Title: GPX1 (Glutathione peroxidase) in Chlorocebus sabaeus [A0A0D9RRE1]

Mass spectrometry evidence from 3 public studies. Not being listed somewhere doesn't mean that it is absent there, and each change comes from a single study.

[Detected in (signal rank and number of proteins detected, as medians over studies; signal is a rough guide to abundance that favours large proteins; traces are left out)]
Vero E6 cells (Chlorocebus sabaeus with Severe acute respiratory syndrome coronavirus 2) [rank 1900 of 5300 (2 studies)]
Vero E6 cells [rank 2400 of 6100 (1 study)]
COS-7 cells [rank 4000 of 7900 (1 study)]